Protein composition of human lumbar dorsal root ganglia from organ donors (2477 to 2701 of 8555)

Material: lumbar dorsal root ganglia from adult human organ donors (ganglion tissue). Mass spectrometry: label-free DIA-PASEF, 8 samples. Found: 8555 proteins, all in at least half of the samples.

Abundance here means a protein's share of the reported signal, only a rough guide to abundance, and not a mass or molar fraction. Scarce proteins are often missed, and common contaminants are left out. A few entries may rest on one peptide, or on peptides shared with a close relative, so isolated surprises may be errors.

MICOS13 (MICOS complex subunit MIC13): 50 ppm; PCYT1A (Choline-phosphate cytidylyltransferase A): 50 ppm; WIPI2 (WD repeat domain phosphoinositide-interacting protein 2): 50 ppm; SRSF5 (Serine/arginine-rich splicing factor 5): 50 ppm; STAB1 (Stabilin-1): 50 ppm; CYP7B1 (Cytochrome P450 7B1): 50 ppm; PDK3 ([Pyruvate dehydrogenase (acetyl-transferring)] kinase isozyme 3, mitochondrial): 50 ppm; PPP1R9B (Neurabin-2): 50 ppm; HTATSF1 (17S U2 SnRNP complex component HTATSF1): 50 ppm; IMPDH1 (Inosine-5'-monophosphate dehydrogenase 1): 50 ppm; DNAJC8 (DnaJ homolog subfamily C member 8): 50 ppm; MIEN1 (Migration and invasion enhancer 1): 50 ppm; SART3 (Spliceosome associated factor 3, U4/U6 recycling protein): 50 ppm.
GOLGA4 (Golgin subfamily A member 4): 50 ppm; PRMT5 (Protein arginine N-methyltransferase 5): 50 ppm; MYLK (Myosin light chain kinase, smooth muscle): 50 ppm; ABR (Active breakpoint cluster region-related protein): 50 ppm; NIT1 (Deaminated glutathione amidase): 50 ppm; UGDH (UDP-glucose 6-dehydrogenase): 50 ppm; NFU1 (NFU1 iron-sulfur cluster scaffold homolog, mitochondrial): 50 ppm; PI4KA (Phosphatidylinositol 4-kinase alpha): 50 ppm; CDK13 (Cyclin-dependent kinase 13): 50 ppm; CAMK2G (Calcium/calmodulin-dependent protein kinase type II subunit gamma): 50 ppm; PCCA (Propionyl-CoA carboxylase alpha chain, mitochondrial): 50 ppm; CIAO1 (Probable cytosolic iron-sulfur protein assembly protein CIAO1): 50 ppm; RRS1 (Ribosome biogenesis regulatory protein homolog): 50 ppm.
USP7 (Ubiquitin carboxyl-terminal hydrolase 7): 50 ppm; PON1 (Serum paraoxonase/arylesterase 1): 50 ppm; AGTRAP (Type-1 angiotensin II receptor-associated protein): 50 ppm; MPP1 (55 kDa erythrocyte membrane protein): 50 ppm; ASL (Argininosuccinate lyase): 50 ppm; ZC3HAV1 (Zinc finger CCCH-type antiviral protein 1): 50 ppm; PTGFRN (Prostaglandin F2 receptor negative regulator): 50 ppm; MRPL58 (Large ribosomal subunit protein mL62): 50 ppm; PRKCD (Protein kinase C delta type): 49 ppm; PCBD2 (Pterin-4-alpha-carbinolamine dehydratase 2): 49 ppm; PRRC1 (Protein PRRC1): 49 ppm; PIP4K2A (Phosphatidylinositol 5-phosphate 4-kinase type-2 alpha): 49 ppm; SSPN (Sarcospan): 49 ppm.
GPR107 (Protein GPR107): 49 ppm; CTSS (Cathepsin S): 49 ppm; CPEB2 (Cytoplasmic polyadenylation element-binding protein 2): 49 ppm; CEP290 (Centrosomal protein of 290 kDa): 49 ppm; AGO4 (Protein argonaute-4): 49 ppm; GGT1 (Glutathione hydrolase 1 proenzyme): 49 ppm; AIMP2 (Aminoacyl tRNA synthase complex-interacting multifunctional protein 2): 49 ppm; SLC27A6 (Long-chain fatty acid transport protein 6): 49 ppm; ABHD11 (sn-1-specific diacylglycerol lipase ABHD11): 49 ppm; USP47 (Ubiquitin carboxyl-terminal hydrolase 47): 49 ppm; HYI (Putative hydroxypyruvate isomerase): 49 ppm; KBTBD11 (Kelch repeat and BTB domain-containing protein 11): 49 ppm; ARL6IP6 (ADP-ribosylation factor-like protein 6-interacting protein 6): 49 ppm.
ANKS1A (Ankyrin repeat and SAM domain-containing protein 1A): 49 ppm; EIF2B3 (Translation initiation factor eIF2B subunit gamma): 49 ppm; CNTNAP1 (Contactin-associated protein 1): 49 ppm; GSK3B (Glycogen synthase kinase-3 beta): 49 ppm; UBE2E2 (Ubiquitin-conjugating enzyme E2 E2): 49 ppm; RABL6 (Rab-like protein 6): 49 ppm; MYL1 (Myosin light chain 1/3, skeletal muscle isoform): 49 ppm; SELENOT (Thioredoxin reductase-like selenoprotein T): 49 ppm; TRPV2 (Transient receptor potential cation channel subfamily V member 2): 49 ppm; STAM (Signal transducing adapter molecule 1): 49 ppm; MAP1S (Microtubule-associated protein 1S): 49 ppm; NLGN3 (Neuroligin-3): 49 ppm; PHLDB1 (Pleckstrin homology-like domain family B member 1): 49 ppm.
TXN2 (Thioredoxin, mitochondrial): 49 ppm; SYNJ2BP (Synaptojanin-2-binding protein): 49 ppm; NAA15 (N-alpha-acetyltransferase 15, NatA auxiliary subunit): 49 ppm; APOL1 (Apolipoprotein L1): 49 ppm; MYORG (Myogenesis-regulating glycosidase): 49 ppm; ZFP62 (Zinc finger protein 62 homolog): 49 ppm; POFUT1 (GDP-fucose protein O-fucosyltransferase 1): 49 ppm; MYO5A (Unconventional myosin-Va): 49 ppm; SRPRA (Signal recognition particle receptor subunit alpha): 49 ppm; RAB31 (Ras-related protein Rab-31): 49 ppm; ATXN2L (Ataxin-2-like protein): 49 ppm; ADD2 (Beta-adducin): 49 ppm; NDUFB9 (NADH dehydrogenase [ubiquinone] 1 beta subcomplex subunit 9): 48 ppm.
FDXR (NADPH:adrenodoxin oxidoreductase, mitochondrial): 48 ppm; HCFC1 (Host cell factor 1): 48 ppm; ARHGAP18 (Rho GTPase-activating protein 18): 48 ppm; BLMH (Bleomycin hydrolase): 48 ppm; NENF (Neudesin): 48 ppm; MRPL23 (Large ribosomal subunit protein uL23m): 48 ppm; NHP2 (H/ACA ribonucleoprotein complex subunit 2): 48 ppm; SDCBP (Syntenin-1): 48 ppm; TRAPPC5 (Trafficking protein particle complex subunit 5): 48 ppm; ABLIM1 (Actin-binding LIM protein 1): 48 ppm; ACYP1 (Acylphosphatase-1): 48 ppm; CLINT1 (Clathrin interactor 1): 48 ppm; NRBP2 (Nuclear receptor-binding protein 2): 48 ppm.
HMGCL (Hydroxymethylglutaryl-CoA lyase, mitochondrial): 48 ppm; UBTF (Nucleolar transcription factor 1): 48 ppm; MAP7D1 (MAP7 domain-containing protein 1): 48 ppm; SLC3A2 (Amino acid transporter heavy chain SLC3A2): 48 ppm; EPN1 (Epsin-1): 48 ppm; PLEKHB1 (Pleckstrin homology domain-containing family B member 1): 48 ppm; TTYH1 (Protein tweety homolog 1): 48 ppm; ADRM1 (Proteasomal ubiquitin receptor ADRM1): 48 ppm; SLC27A1 (Long-chain fatty acid transport protein 1): 48 ppm; HOOK3 (Protein Hook homolog 3): 48 ppm; TM9SF4 (Transmembrane 9 superfamily member 4): 48 ppm; SLC35B2 (Adenosine 3'-phospho 5'-phosphosulfate transporter 1): 48 ppm; MRPS22 (Small ribosomal subunit protein mS22): 48 ppm.
POR (NADPH--cytochrome P450 reductase): 48 ppm; COX6B1 (Cytochrome c oxidase subunit 6B1): 48 ppm; CTSA (Lysosomal protective protein): 48 ppm; SNRNP40 (U5 small nuclear ribonucleoprotein 40 kDa protein): 48 ppm; LRRC1 (Leucine-rich repeat-containing protein 1): 48 ppm; VPS11 (Vacuolar protein sorting-associated protein 11 homolog): 48 ppm; PAIP1 (Polyadenylate-binding protein-interacting protein 1): 48 ppm; ATOX1 (Copper transport protein ATOX1): 47 ppm; NDRG4 (Protein NDRG4): 47 ppm; RENBP (N-acylglucosamine 2-epimerase): 47 ppm; RABIF (Guanine nucleotide exchange factor MSS4): 47 ppm; RCN3 (Reticulocalbin-3): 47 ppm; CDC42BPA (Serine/threonine-protein kinase MRCK alpha): 47 ppm.
GAPVD1 (GTPase-activating protein and VPS9 domain-containing protein 1): 47 ppm; PAK3 (Serine/threonine-protein kinase PAK 3): 47 ppm; FSIP2 (Fibrous sheath-interacting protein 2): 47 ppm; PLSCR3 (Phospholipid scramblase 3): 47 ppm; UBR4 (E3 ubiquitin-protein ligase UBR4): 47 ppm; H6PD (GDH/6PGL endoplasmic bifunctional protein): 47 ppm; ATP2B3 (Plasma membrane calcium-transporting ATPase 3): 47 ppm; SPAG9 (C-Jun-amino-terminal kinase-interacting protein 4): 47 ppm; LTC4S (Leukotriene C4 synthase): 47 ppm; NRIP2 (Nuclear receptor-interacting protein 2): 47 ppm; EPS15 (Epidermal growth factor receptor substrate 15): 47 ppm; PTPRA (Receptor-type tyrosine-protein phosphatase alpha): 47 ppm; DNAJC11 (DnaJ homolog subfamily C member 11): 47 ppm.
CAPN3 (Calpain-3): 47 ppm; CASK (Peripheral plasma membrane protein CASK): 47 ppm; ATP13A1 (Endoplasmic reticulum transmembrane helix translocase): 47 ppm; TBC1D15 (TBC1 domain family member 15): 47 ppm; GRIPAP1 (GRIP1-associated protein 1): 47 ppm; TM7SF2 (Delta(14)-sterol reductase TM7SF2): 47 ppm; RHOT1 (Mitochondrial Rho GTPase 1): 47 ppm; ATP6V1G1 (V-type proton ATPase subunit G 1): 47 ppm; F12 (Coagulation factor XII): 47 ppm; PACSIN3 (Protein kinase C and casein kinase substrate in neurons protein 3): 47 ppm; LMO7 (LIM domain only protein 7): 47 ppm; NCOA7 (Nuclear receptor coactivator 7): 47 ppm; OAS2 (2'-5'-oligoadenylate synthase 2): 47 ppm.
CUL3 (Cullin-3): 47 ppm; GOLPH3 (Golgi phosphoprotein 3): 47 ppm; AKAP13 (A-kinase anchor protein 13): 47 ppm; RCOR3 (REST corepressor 3): 47 ppm; GLDC (Glycine dehydrogenase (decarboxylating), mitochondrial): 46 ppm; CPSF7 (Cleavage and polyadenylation specificity factor subunit 7): 46 ppm; SLC9A3R2: 46 ppm; MFN2 (Mitofusin-2): 46 ppm; MRPS25 (Small ribosomal subunit protein mS25): 46 ppm; EIF2B4 (Translation initiation factor eIF2B subunit delta): 46 ppm; ARFGEF1 (Brefeldin A-inhibited guanine nucleotide-exchange protein 1): 46 ppm; PRPF6 (Pre-mRNA-processing factor 6): 46 ppm; LARS2 (Leucine--tRNA ligase, mitochondrial): 46 ppm.
ZNF512 (Zinc finger protein 512): 46 ppm; PTER (N-acetyltaurine hydrolase): 46 ppm; RALGAPB (Ral GTPase-activating protein subunit beta): 46 ppm; HDAC2 (Histone deacetylase 2): 46 ppm; MX2 (Interferon-induced GTP-binding protein Mx2): 46 ppm; VPS4B (Vacuolar protein sorting-associated protein 4B): 46 ppm; PPIL1 (Peptidyl-prolyl cis-trans isomerase-like 1): 46 ppm; MFSD10 (Major facilitator superfamily domain-containing protein 10): 46 ppm; CD5L (CD5 antigen-like): 46 ppm; VPS45 (Vacuolar protein sorting-associated protein 45): 46 ppm; EIPR1 (EARP and GARP complex-interacting protein 1): 46 ppm; ARR3 (Arrestin-C): 46 ppm; CDH5 (Cadherin-5): 46 ppm.
SNX9 (Sorting nexin-9): 46 ppm; ARHGEF10 (Rho guanine nucleotide exchange factor 10): 46 ppm; PDZD2 (PDZ domain-containing protein 2): 46 ppm; SEC14L2 (SEC14-like protein 2): 46 ppm; SYAP1 (Synapse-associated protein 1): 46 ppm; NFKB1 (Nuclear factor NF-kappa-B p105 subunit): 46 ppm; C1QA (Complement C1q subcomponent subunit A): 46 ppm; CLDN11 (Claudin-11): 46 ppm; RHOT2 (Mitochondrial Rho GTPase 2): 46 ppm; FCGR3A (Low affinity immunoglobulin gamma Fc region receptor III-A): 46 ppm; NEMF (Ribosome quality control complex subunit NEMF): 46 ppm; SRP72 (Signal recognition particle subunit SRP72): 46 ppm; FBLN2 (Fibulin-2): 46 ppm.
PPAT (Amidophosphoribosyltransferase): 46 ppm; PPP1R21 (Protein phosphatase 1 regulatory subunit 21): 46 ppm; CLIP2 (CAP-Gly domain-containing linker protein 2): 46 ppm; IAH1 (Isoamyl acetate-hydrolyzing esterase 1 homolog): 46 ppm; RAVER2 (Ribonucleoprotein PTB-binding 2): 45 ppm; DYSF (Dysferlin): 45 ppm; MTX2 (Metaxin-2): 45 ppm; PROS1 (Vitamin K-dependent protein S): 45 ppm; GMDS (GDP-mannose 4,6 dehydratase): 45 ppm; NCK1 (SH2/SH3 adapter protein NCK1): 45 ppm; FYN (Tyrosine-protein kinase Fyn): 45 ppm; PLCG1 (1-phosphatidylinositol 4,5-bisphosphate phosphodiesterase gamma-1): 45 ppm; GAB1 (GRB2-associated-binding protein 1): 45 ppm.
GIT2 (ARF GTPase-activating protein GIT2): 45 ppm; CDH2 (Cadherin-2): 45 ppm; GBF1 (Golgi-specific brefeldin A-resistance guanine nucleotide exchange factor 1): 45 ppm; EXOC3 (Exocyst complex component 3): 45 ppm; PAPSS2 (Bifunctional 3'-phosphoadenosine 5'-phosphosulfate synthase 2): 45 ppm; VCAN (Versican core protein): 45 ppm; MTMR6 (Phosphatidylinositol-3,5-bisphosphate 3-phosphatase MTMR6): 45 ppm; GABARAP (Gamma-aminobutyric acid receptor-associated protein): 45 ppm; SUN1 (SUN domain-containing protein 1): 45 ppm; ACAA1 (3-ketoacyl-CoA thiolase, peroxisomal): 45 ppm; EMC4 (ER membrane protein complex subunit 4): 45 ppm; TIMM44 (Mitochondrial import inner membrane translocase subunit TIM44): 45 ppm; MMUT (Methylmalonyl-CoA mutase, mitochondrial): 45 ppm.
LYNX1 (Ly-6/neurotoxin-like protein 1): 45 ppm; SLC25A13 (Electrogenic aspartate/glutamate antiporter SLC25A13, mitochondrial): 45 ppm; ARHGAP31 (Rho GTPase-activating protein 31): 45 ppm; LDLR (Low-density lipoprotein receptor): 45 ppm; RBM12 (RNA-binding protein 12): 45 ppm; ATG3 (Ubiquitin-like-conjugating enzyme ATG3): 45 ppm; RHOB (Rho-related GTP-binding protein RhoB): 45 ppm; C2CD2 (C2 domain-containing protein 2): 45 ppm; CLPP (ATP-dependent Clp protease proteolytic subunit, mitochondrial): 45 ppm; DCAKD (Dephospho-CoA kinase domain-containing protein): 45 ppm; CYBC1 (Cytochrome b-245 chaperone 1): 45 ppm; CASP1 (Caspase-1): 45 ppm; TXNRD2 (Thioredoxin reductase 2, mitochondrial): 45 ppm.
NDUFB7 (NADH dehydrogenase [ubiquinone] 1 beta subcomplex subunit 7): 45 ppm; ITGA5 (Integrin alpha-5): 44 ppm; UBA5 (Ubiquitin-like modifier-activating enzyme 5): 44 ppm; MAPK9 (Mitogen-activated protein kinase 9): 44 ppm.